== pyrP Uracil permease, Staphylococcus aureus [A0A0H2XFJ8] ==

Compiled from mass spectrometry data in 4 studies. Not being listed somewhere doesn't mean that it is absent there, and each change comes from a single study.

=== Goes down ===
- crizotinib (0.5x MIC, 2 h) vs untreated [S. aureus Newman cultured in TSB]: 1.6-fold (n=3)
- 500 µM 2,2-dipyridyl (6 h) vs untreated [Staphylococcus aureus USA300 LAC wild-type cells grown in TSB]: 3.2-fold (n=3)
- 6 µM L15 (5 h) vs DMSO [Staphylococcus aureus USA300 Lac (JE2) cells]: 4.3-fold (n=4)
- 6 h vs 3 h of growth [cells of Staphylococcus aureus USA300 LAC grown in TSB]: 1.5-fold (n=4)
- 16 h vs 3 h of growth [cells of Staphylococcus aureus USA300 LAC grown in TSB]: 2-fold (n=4)